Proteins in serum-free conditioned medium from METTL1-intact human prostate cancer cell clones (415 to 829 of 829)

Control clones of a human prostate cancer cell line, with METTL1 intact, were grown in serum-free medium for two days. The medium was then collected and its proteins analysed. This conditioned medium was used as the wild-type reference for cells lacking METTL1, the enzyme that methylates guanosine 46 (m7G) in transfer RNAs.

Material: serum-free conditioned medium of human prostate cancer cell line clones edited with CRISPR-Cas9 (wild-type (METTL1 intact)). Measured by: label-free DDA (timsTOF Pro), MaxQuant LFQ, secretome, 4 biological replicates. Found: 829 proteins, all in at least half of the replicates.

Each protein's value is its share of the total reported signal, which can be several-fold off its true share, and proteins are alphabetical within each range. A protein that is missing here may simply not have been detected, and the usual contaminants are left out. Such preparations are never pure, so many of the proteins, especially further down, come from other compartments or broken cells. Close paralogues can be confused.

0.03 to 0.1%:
- ACAT1 [P24752]	known location: mitochondrion
- ACBD3 [Q9H3P7]	known location: Golgi and mitochondrion
- ACLY [P53396]	known location: cytoplasm and cytosol
- AGRN [O00468]	known location: secreted and extracellular space
- ALYREF [Q86V81]	known location: nucleus and cytoplasm
- ANXA7 [P20073]
- AP2B1 [P63010]	known location: cell membrane and membrane
- ATP2A2 [P16615]	known location: endoplasmic reticulum and sarcoplasmic reticulum membrane
- BLVRB [P30043]	known location: cytoplasm
- BZW2 [Q9Y6E2]	known location: cytoplasm
- CAPNS1 [P04632]	known location: cytoplasm and cell membrane
- CAT [P04040]	known location: peroxisome
- CCDC124 [Q96CT7]	known location: cytoplasm and cytoskeleton
- CLSTN1 [O94985]	known location: postsynaptic cell membrane and endoplasmic reticulum
- CNDP2 [Q96KP4]	known location: cytoplasm
- COTL1 [Q14019]	known location: cytoplasm and cytoskeleton
- CTPS1 [P17812]	known location: cytoplasm and cytosol
- DARS1 [P14868]	known location: cytoplasm and cytosol
- DCTN1 [Q14203]	known location: cytoplasm and cytoskeleton
- DNAJA1 [P31689]	known location: membrane and cytoplasm
- DNAJC9 [Q8WXX5]	known location: nucleus and cytoplasm
- DNASE2 [O00115]	known location: lysosome
- DSP [P15924]	known location: cell junction and desmosome
- DTD1 [Q8TEA8]	known location: nucleus and cytoplasm
- DYNC1H1 [Q14204]	known location: cytoplasm and cytoskeleton
- EFTUD2 [Q15029]	known location: nucleus
- EIF3A [Q14152]	known location: cytoplasm
- EIF3I [Q13347]	known location: cytoplasm
- EIF4G1 [Q04637]	known location: cytoplasm and nucleus
- ERP29 [P30040]	known location: endoplasmic reticulum and melanosome
- ESD [P10768]	known location: cytoplasm and cytoplasmic vesicle
- ETFB [P38117]	known location: mitochondrion
- FABP5 [Q01469]	known location: cytoplasm and nucleus
- FARSA [Q9Y285]	known location: cytoplasm
- FEN1 [P39748]	known location: nucleus and nucleolus
- GANAB [Q14697]	known location: endoplasmic reticulum and Golgi
- GFPT1 [Q06210]
- GLUD1/GLUD2 [P00367]	known location: mitochondrion and endoplasmic reticulum
- GMPS [P49915]	known location: cytoplasm and cytosol
- GNAI2/GNAI1 [P04899]	known location: cytoplasm and cytoskeleton
- GOT1 [P17174]	known location: cytoplasm
- GSTK1 [Q9Y2Q3]	known location: peroxisome
- GSTM3 [P21266]	known location: cytoplasm
- H1-0 [P07305]	known location: nucleus and chromosome
- H3C15 [Q71DI3]	known location: nucleus and chromosome
- HARS1 [P12081]	known location: cytoplasm
- HK1 [P19367]	known location: mitochondrion and cytoplasm
- HLA-A/HLA-H [P04439]	known location: cell membrane and endoplasmic reticulum
- HP1BP3 [Q5SSJ5]	known location: nucleus and chromosome
- HUWE1 [Q7Z6Z7]	known location: cytoplasm and nucleus
- IARS1 [P41252]	known location: cytoplasm and cytosol
- IDH1 [O75874]	known location: cytoplasm and cytosol
- IMPA1 [P29218]	known location: cytoplasm
- ITGB1 [P05556]	known location: cell membrane and cell projection
- JUP [P14923]	known location: cell junction and adherens junction
- LAP3 [P28838]	known location: cytoplasm
- LARS1 [Q9P2J5]	known location: cytoplasm
- LRRC47 [Q8N1G4]
- LUC7L2 [Q9Y383]	known location: nucleus and nucleoplasm
- MYOF [Q9NZM1]	known location: cell membrane and nucleus
- NDRG1 [Q92597]	known location: cytoplasm and cytosol
- NIT2 [Q9NQR4]	known location: cytoplasm
- NPEPPS [P55786]	known location: cytoplasm and cytosol
- NRP1 [O14786]	known location: secreted and mitochondrion
- NSF [P46459]	known location: cytoplasm
- NT5C2 [P49902]	known location: cytoplasm and cytosol
- OLA1 [Q9NTK5]	known location: cytoplasm and nucleus
- OTUB1 [Q96FW1]	known location: cytoplasm
- PBDC1 [Q9BVG4]
- PCNP [Q8WW12]	known location: nucleus
- PFKP [Q01813]	known location: cytoplasm
- PLAT [P00750]	known location: secreted and extracellular space
- PLIN3 [O60664]	known location: lipid droplet and endosome membrane
- PLOD2 [O00469]	known location: rough endoplasmic reticulum membrane
- PLOD3 [O60568]	known location: rough endoplasmic reticulum and endoplasmic reticulum
- PPA2 [Q9H2U2]	known location: mitochondrion
- PPP2R1A [P30153]	known location: cytoplasm and nucleus
- PRDX4 [Q13162]	known location: cytoplasm and endoplasmic reticulum
- PRMT5 [O14744]	known location: cytoplasm and nucleus
- PSAT1 [Q9Y617]
- PSMB1 [P20618]	known location: cytoplasm and nucleus
- PSMC1 [P62191]	known location: cytoplasm and nucleus
- PSMC3 [P17980]	known location: cytoplasm and nucleus
- PSMD11 [O00231]	known location: nucleus and cytoplasm
- PSMD2 [Q13200]
- PSMD3 [O43242]
- PSMD4 [P55036]
- PSME2 [Q9UL46]
- PTBP1 [P26599]	known location: nucleus
- PUF60 [Q9UHX1]	known location: nucleus
- PYGL [P06737]	known location: cytoplasm and cytosol
- RBBP7 [Q16576]	known location: nucleus
- RDX [P35241]	known location: cell membrane and cytoplasm
- RPL10/RPL10L [P27635]	known location: cytoplasm
- RPS16 [P62249]	known location: cytoplasm and nucleus
- RPS27/RPS27L [P42677]	known location: cytoplasm and nucleus
- RPS4X [P62701]	known location: cytoplasm and nucleus
- RPS5 [P46782]	known location: cytoplasm and nucleus
- RTCB [Q9Y3I0]	known location: nucleus and cytoplasm
- RUVBL1 [Q9Y265]	known location: nucleus and nucleoplasm
- S100A11 [P31949]	known location: cytoplasm and nucleus
- S100A13 [Q99584]	known location: cytoplasm and secreted
- SARNP [P82979]	known location: nucleus
- SEPTIN7 [Q16181]	known location: cytoplasm and chromosome
- SERPINB6 [P35237]	known location: cytoplasm
- SF3B1 [O75533]	known location: nucleus
- SMARCC2 [Q8TAQ2]	known location: nucleus
- SRM [P19623]
- SRSF2 [Q01130]	known location: nucleus and nucleoplasm
- SRSF7 [Q16629]	known location: nucleus and cytoplasm
- SRSF9 [Q13242]	known location: nucleus
- TIMM8A [O60220]	known location: mitochondrion
- TNPO1 [Q92973]	known location: cytoplasm and nucleus
- TUFM [P49411]	known location: mitochondrion
- TXN [P10599]	known location: nucleus and cytoplasm
- USP14 [P54578]	known location: cytoplasm and cell membrane
- VPS26A [O75436]	known location: cytoplasm and endosome membrane
- WDR77 [Q9BQA1]	known location: nucleus and cytoplasm
- XPO1 [O14980]	known location: cytoplasm and nucleus

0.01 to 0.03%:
- AAMP [Q13685]	known location: cell membrane and cytoplasm
- ABCF2 [Q9UG63]
- ABI3BP [Q7Z7G0]	known location: secreted
- ACO2 [Q99798]	known location: mitochondrion
- ADH5 [P11766]	known location: cytoplasm
- ADSS2 [P30520]	known location: cytoplasm and mitochondrion
- AIFM1 [O95831]	known location: mitochondrion and cytoplasm
- AIMP2 [Q13155]	known location: cytoplasm and cytosol
- AK1 [P00568]	known location: cytoplasm
- AK2 [P54819]	known location: mitochondrion
- ANXA10 [Q9UJ72]
- ANXA6 [P08133]	known location: cytoplasm and melanosome
- AP2A1 [O95782]	known location: cell membrane and membrane
- APLP2 [Q06481]	known location: cell membrane and nucleus
- APMAP [Q9HDC9]	known location: membrane
- ARCN1 [P48444]	known location: cytoplasm and Golgi
- ARF1/ARF3 [P84077]	known location: Golgi and synapse
- ARF4 [P18085]	known location: Golgi and membrane
- ARPC4 [P59998]	known location: cytoplasm and cytoskeleton
- CAMK2G/CAMK2A/CAMK2D/… [Q13555]	known location: sarcoplasmic reticulum membrane
- CAPN1 [P07384]	known location: cytoplasm and cell membrane
- CAPN2 [P17655]	known location: cytoplasm and cell membrane
- CARS1 [P49589]	known location: cytoplasm
- CAST [P20810]
- CDC42 [P60953]	known location: cell membrane and cytoplasm
- CHORDC1 [Q9UHD1]
- CIAPIN1 [Q6FI81]	known location: cytoplasm and nucleus
- CKAP4 [Q07065]	known location: endoplasmic reticulum and cell membrane
- CLUH [O75153]	known location: cytoplasm and cytoplasmic granule
- CMPK1 [P30085]	known location: nucleus and cytoplasm
- COL12A1 [Q99715]	known location: secreted and extracellular space
- COL18A1 [P39060]	known location: secreted and extracellular space
- COLGALT1 [Q8NBJ5]	known location: endoplasmic reticulum
- COPB1 [P53618]	known location: cytoplasm and Golgi
- COPE [O14579]	known location: cytoplasm and Golgi
- COPG1 [Q9Y678]	known location: cytoplasm and Golgi
- CORO1B [Q9BR76]	known location: cytoplasm and cytoskeleton
- CPNE1 [Q99829]	known location: nucleus and cytoplasm
- CPNE3 [O75131]	known location: nucleus and cytoplasm
- CRYZ [Q08257]	known location: cytoplasm
- CSDE1 [O75534]	known location: cytoplasm and stress granule
- CTSC [P53634]	known location: lysosome
- DBNL [Q9UJU6]	known location: cytoplasm and cytoskeleton
- DDB1 [Q16531]	known location: cytoplasm and nucleus
- DDX1 [Q92499]	known location: nucleus and cytoplasm
- DDX17 [Q92841]	known location: nucleus and nucleolus
- DLD [P09622]	known location: mitochondrion and nucleus
- DNAJA2 [O60884]	known location: membrane
- DNAJB1/DNAJB4 [P25685]	known location: cytoplasm and nucleus
- DNMT1 [P26358]	known location: nucleus
- DPP3 [Q9NY33]	known location: cytoplasm and cytosol
- DPP9 [Q86TI2]	known location: cytoplasm and cytosol
- DR1 [Q01658]	known location: nucleus
- DYNC1I2 [Q13409]	known location: cytoplasm and cytoskeleton
- DYNLRB1/DYNLRB2 [Q9NP97]	known location: cytoplasm and cytoskeleton
- EFHD2 [Q96C19]	known location: membrane raft
- EHD1 [Q9H4M9]	known location: recycling endosome membrane and early endosome membrane
- EHD4 [Q9H223]	known location: early endosome membrane and recycling endosome membrane
- EIF2A [Q9BY44]
- EIF3E [P60228]	known location: cytoplasm and nucleus
- EIF3L [Q9Y262]	known location: cytoplasm
- EIF3M [Q7L2H7]	known location: cytoplasm
- EIF5A/EIF5AL1 [P63241]	known location: cytoplasm and nucleus
- EIF5B [O60841]	known location: cytoplasm
- FAM120A [Q9NZB2]	known location: cytoplasm and cell membrane
- FBL [P22087]	known location: nucleus and nucleolus
- FBN2 [P35556]	known location: secreted and extracellular space
- FHL2 [Q14192]	known location: cytoplasm and nucleus
- FN1 [P02751]	known location: secreted and extracellular space
- GART [P22102]
- GBE1 [Q04446]
- GCN1 [Q92616]	known location: cytoplasm
- GFUS [Q13630]
- GGCT [O75223]
- GLRX3 [O76003]	known location: cytoplasm and cytosol
- GLS [O94925]	known location: mitochondrion and cytoplasm
- GNAS [P63092]	known location: cell membrane
- GOLM1 [Q8NBJ4]	known location: Golgi
- GSPT2 [Q8IYD1]	known location: cytoplasm
- GSS [P48637]
- GSTO1 [P78417]	known location: cytoplasm and cytosol
- HADHA [P40939]	known location: mitochondrion
- HDLBP [Q00341]	known location: cytoplasm and nucleus
- HGFAC [Q04756]	known location: secreted
- HK2 [P52789]	known location: mitochondrion and cytoplasm
- HMGB1/HMGB1P1 [P09429]	known location: nucleus and chromosome
- HSPA4L [O95757]	known location: cytoplasm and nucleus
- HSPG2 [P98160]	known location: secreted and extracellular space
- HYOU1 [Q9Y4L1]	known location: endoplasmic reticulum
- IMPDH2 [P12268]	known location: cytoplasm and nucleus
- KARS1 [Q15046]	known location: cytoplasm and cytosol
- KIF23 [Q02241]	known location: nucleus and cytoplasm
- KIF5B [P33176]	known location: cytoplasm and cytoskeleton
- KRT19 [P08727]
- KTN1 [Q86UP2]	known location: endoplasmic reticulum
- LAMC1 [P11047]	known location: secreted and extracellular space
- LMNB1 [P20700]	known location: nucleus
- LMNB2 [Q03252]	known location: nucleus
- LRPPRC [P42704]	known location: mitochondrion and nucleus
- LRRFIP1 [Q32MZ4]	known location: nucleus and cytoplasm
- MACROH2A1 [O75367]	known location: nucleus and chromosome
- MAP1B [P46821]	known location: cytoplasm and cytoskeleton
- MARCKS [P29966]	known location: cell membrane and cytoplasm
- MATR3 [P43243]	known location: nucleus
- MCM7 [P33993]	known location: nucleus and chromosome
- METAP2 [P50579]	known location: cytoplasm
- MRTO4 [Q9UKD2]	known location: nucleus and nucleolus
- MTDH [Q86UE4]	known location: endoplasmic reticulum and nucleus
- MTHFD2 [P13995]	known location: mitochondrion
- MYDGF [Q969H8]	known location: secreted and endoplasmic reticulum
- MYG1 [Q9HB07]	known location: nucleus and nucleoplasm
- NAA15 [Q9BXJ9]	known location: cytoplasm and nucleus
- NAMPT [P43490]	known location: nucleus and cytoplasm
- NAPA [P54920]	known location: cell membrane
- NARS1 [O43776]	known location: cytoplasm
- NASP [P49321]	known location: cytoplasm and nucleus
- NCBP1 [Q09161]	known location: nucleus and cytoplasm
- NENF [Q9UMX5]	known location: secreted and extracellular space
- NHERF1 [O14745]	known location: cytoplasm and apical cell membrane
- NMT1 [P30419]	known location: cytoplasm and cytosol
- NOP56 [O00567]	known location: nucleus and nucleolus
- NOP58 [Q9Y2X3]	known location: nucleus and nucleolus
- NSUN2 [Q08J23]	known location: nucleus and nucleolus
- NUCB1 [Q02818]	known location: Golgi and cytoplasm
- OAT [P04181]	known location: mitochondrion
- OGFR [Q9NZT2]	known location: cytoplasm and nucleus
- PABPN1 [Q86U42]	known location: nucleus and cytoplasm
- PAFAH1B1 [P43034]	known location: cytoplasm and cytoskeleton
- PAK2 [Q13177]	known location: cytoplasm and nucleus
- PCBD1 [P61457]	known location: cytoplasm and nucleus
- PCSK1N [Q9UHG2]	known location: secreted and Golgi
- PDHB [P11177]	known location: mitochondrion
- PEPD [P12955]
- PFAS [O15067]	known location: cytoplasm
- PGM2 [Q96G03]	known location: cytoplasm and cytosol
- PHB1 [P35232]	known location: mitochondrion and nucleus
- POLR2H [P52434]	known location: nucleus and nucleolus
- PPM1G [O15355]	known location: cytoplasm and membrane
- PPP1CA [P62136]	known location: cytoplasm and nucleus
- PPP2R2A [P63151]
- PRDX2 [P32119]	known location: cytoplasm
- PRPF19 [Q9UMS4]	known location: nucleus and nucleoplasm
- PRPS1 [P60891]
- PSMB4 [P28070]	known location: cytoplasm and nucleus
- PSMC5 [P62195]	known location: cytoplasm and nucleus
- PSMC6 [P62333]	known location: cytoplasm and nucleus
- PSMD1 [Q99460]
- PSMD12 [O00232]
- PSMD13 [Q9UNM6]
- PSMD9 [O00233]
- PSME3 [P61289]	known location: nucleus and cytoplasm
- QARS1 [P47897]	known location: cytoplasm and cytosol
- RAB6A/RAB6B [P20340]	known location: Golgi and cytoplasmic vesicle
- RAB7A [P51149]	known location: cytoplasmic vesicle and phagosome membrane
- RAC1/RAC3/RAC2 [P63000]	known location: cell membrane and melanosome
- RAD23B [P54727]	known location: nucleus and cytoplasm
- RARS1 [P54136]	known location: cytoplasm and cytosol
- RBM8A [Q9Y5S9]	known location: nucleus and cytoplasm
- RBX1 [P62877]	known location: cytoplasm and nucleus
- RCN1 [Q15293]	known location: endoplasmic reticulum
- RPL10A [P62906]	known location: cytoplasm
- RPL28 [P46779]	known location: cytoplasm
- RPL9 [P32969]	known location: cytoplasm
- RPN1 [P04843]	known location: endoplasmic reticulum and melanosome
- RPRD1B [Q9NQG5]	known location: nucleus
- RPS10 [P46783]	known location: cytoplasm and nucleus
- RPS12 [P25398]	known location: cytoplasm and nucleus
- RPS24 [P62847]	known location: cytoplasm and nucleus
- RRM1 [P23921]	known location: cytoplasm
- RRP9 [O43818]	known location: nucleus and nucleolus
- RSL1D1 [O76021]	known location: nucleus and nucleolus
- RTN4 [Q9NQC3]	known location: endoplasmic reticulum and cell membrane
- SAR1A [Q9NR31]	known location: endoplasmic reticulum and Golgi
- SARS1 [P49591]	known location: cytoplasm and nucleus
- SDF4 [Q9BRK5]	known location: Golgi and cytoplasm
- SEC13 [P55735]	known location: cytoplasmic vesicle and copii-coated vesicle membrane
- SEC22B [O75396]	known location: endoplasmic reticulum and Golgi
- SEC23A [Q15436]	known location: cytoplasmic vesicle and copii-coated vesicle membrane
- SERPINB5 [P36952]	known location: secreted and extracellular space
- SF3A3 [Q12874]	known location: nucleus
- SGTA [O43765]	known location: cytoplasm and nucleus
- SLC16A1 [P53985]	known location: cell membrane and basolateral cell membrane
- SLC16A3 [O15427]	known location: cell membrane and basolateral cell membrane
- SLC3A2 [P08195]	known location: apical cell membrane and cell membrane
- SLC7A5 [Q01650]	known location: apical cell membrane and cell membrane
- SMC4 [Q9NTJ3]	known location: nucleus and cytoplasm
- SNRNP200 [O75643]	known location: nucleus
- SNRPA1 [P09661]	known location: nucleus
- SNX1 [Q13596]	known location: endosome membrane and Golgi
- SRC/YES1 [P12931]	known location: cell membrane and mitochondrion
- SRP14 [P37108]	known location: cytoplasm
- SRSF6/SRSF4 [Q13247]	known location: nucleus
- STAT1 [P42224]	known location: cytoplasm and nucleus
- SUMO1/SUMO1P1 [P63165]	known location: nucleus and cytoplasm
- THOP1 [P52888]	known location: cytoplasm
- TIPRL [O75663]	known location: cytoplasm
- TPD52 [P55327]
- TPT1 [P13693]	known location: cytoplasm
- TSN [Q15631]	known location: cytoplasm and nucleus
- TUBA4A [P68366]	known location: cytoplasm and cytoskeleton
- UAP1 [Q16222]	known location: cytoplasm and cytosol
- UBA2 [Q9UBT2]	known location: cytoplasm and nucleus
- UBE2M [P61081]
- UBE2S [Q16763]
- UPF1 [Q92900]	known location: cytoplasm and p-body
- USP5 [P45974]	known location: cytoplasm and stress granule
- USP7 [Q93009]	known location: nucleus and cytoplasm
- VARS1 [P26640]
- VAT1 [Q99536]	known location: cytoplasm and mitochondrion
- VBP1 [P61758]	known location: cytoplasm and nucleus
- VDAC1 [P21796]	known location: mitochondrion and cell membrane
- YARS1 [P54577]	known location: cytoplasm and nucleus

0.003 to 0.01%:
- ABCF1 [Q8NE71]	known location: cytoplasm and nucleus
- ACADM [P11310]	known location: mitochondrion
- ACTL6A [O96019]	known location: nucleus
- AKAP12 [Q02952]	known location: cytoplasm and cell cortex
- ANXA3 [P12429]
- BOP1 [Q14137]	known location: nucleus and nucleolus
- BSG [P35613]	known location: melanosome and cell membrane
- C11orf68 [Q9H3H3]
- CAPZA2 [P47755]
- CCN3 [P48745]	known location: secreted and cytoplasm
- CKAP5 [Q14008]	known location: cytoplasm and cytoskeleton
- CLEC3B [P05452]	known location: secreted
- COL3A1 [P02461]	known location: secreted and extracellular space
- CRKL [P46109]
- CUL2 [Q13617]	known location: nucleus
- DCPS [Q96C86]	known location: cytoplasm and nucleus
- DCTPP1 [Q9H773]	known location: mitochondrion and nucleus
- DDOST [P39656]	known location: endoplasmic reticulum
- DDX3X/DDX3Y [O00571]	known location: cell membrane and nucleus
- DECR1 [Q16698]	known location: mitochondrion
- DEK [P35659]	known location: nucleus
- DNAJB11 [Q9UBS4]	known location: endoplasmic reticulum
- DPYSL3 [Q14195]	known location: cytoplasm and cell projection
- DRG1 [Q9Y295]	known location: nucleus and cytoplasm
- EPHA2 [P29317]	known location: cell membrane and cell projection
- ETFA [P13804]	known location: mitochondrion
- FXR1 [P51114]	known location: cytoplasm and cytoplasmic ribonucleoprotein granule
- GLG1 [Q92896]	known location: Golgi and cytoplasm
- GLOD4 [Q9HC38]	known location: mitochondrion
- GNB1 [P62873]
- GPHN [Q9NQX3]	known location: postsynaptic cell membrane and cell membrane
- GRB2 [P62993]	known location: nucleus and cytoplasm
- GSR [P00390]	known location: mitochondrion and cytoplasm
- GTF2I [P78347]	known location: cytoplasm and nucleus
- HGH1 [Q9BTY7]
- HMGN5 [P82970]	known location: nucleus
- HSD17B4 [P51659]	known location: peroxisome
- IGF2 [P01344]	known location: secreted
- IPO4 [Q8TEX9]	known location: cytoplasm and nucleus
- ITGA2 [P17301]	known location: membrane
- KLC1 [Q07866]	known location: cell projection and growth cone
- KRT18 [P05783]	known location: nucleus and cytoplasm
- LAMA5 [O15230]	known location: secreted and extracellular space
- LGMN [Q99538]	known location: lysosome
- LONP1 [P36776]	known location: mitochondrion
- LUC7L3 [O95232]	known location: nucleus
- MANF [P55145]	known location: secreted and endoplasmic reticulum
- MGST1 [P10620]	known location: endoplasmic reticulum and mitochondrion
- MRPL12 [P52815]	known location: mitochondrion
- MYO1B [O43795]
- NPEPL1 [Q8NDH3]
- NUDCD1 [Q96RS6]	known location: cytoplasm and nucleus
- NUP93 [Q8N1F7]	known location: nucleus and nuclear pore complex
- PDLIM5 [Q96HC4]	known location: postsynaptic density and presynapse
- PLAU [P00749]	known location: secreted
- PPP1R14B [Q96C90]	known location: cytoplasm
- PPP1R7 [Q15435]	known location: nucleus
- PPP2CA/PPP2CB [P67775]	known location: cytoplasm and nucleus
- RAB1A/RAB1C [P62820]	known location: Golgi and endoplasmic reticulum
- RANBP3 [Q9H6Z4]	known location: cytoplasm and nucleus
- RCN2 [Q14257]	known location: endoplasmic reticulum
- RECQL [P46063]	known location: nucleus
- RPS20 [P60866]	known location: cytoplasm
- SELENBP1 [Q13228]	known location: nucleus and cytoplasm
- SMC1A [Q14683]	known location: nucleus and chromosome
- SNU13 [P55769]	known location: nucleus and nucleolus
- SNX6 [Q9UNH7]	known location: early endosome and early endosome membrane
- SPAG9 [O60271]	known location: cytoplasm and perinuclear region
- SRP72 [O76094]	known location: cytoplasm and endoplasmic reticulum
- TMED10 [P49755]	known location: endoplasmic reticulum and Golgi
- TPM2/TPM4 [P07951]	known location: cytoplasm and cytoskeleton
- TPR [P12270]	known location: nucleus and nuclear pore complex
- TTC1 [Q99614]
- TUBB4A [P04350]	known location: cytoplasm and cytoskeleton
- UROD [P06132]	known location: cytoplasm and cytosol
- USP9X [Q93008]	known location: cytoplasm and cytosol
- WDR44 [Q5JSH3]	known location: cytoplasm and cytosol
- ZNF185 [O15231]	known location: cytoplasm and cytoskeleton

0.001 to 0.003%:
- EML4 [Q9HC35]	known location: cytoplasm and cytoskeleton
- ESYT1 [Q9BSJ8]	known location: endoplasmic reticulum and cell membrane
- PIN1/PIN1P1 [Q13526]	known location: nucleus and cytoplasm
- PKP1 [Q13835]	known location: cell junction and desmosome
- VAMP3/VAMP2 [Q15836]	known location: early endosome membrane and recycling endosome membrane

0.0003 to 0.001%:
- NUDT5 [Q9UKK9]	known location: nucleus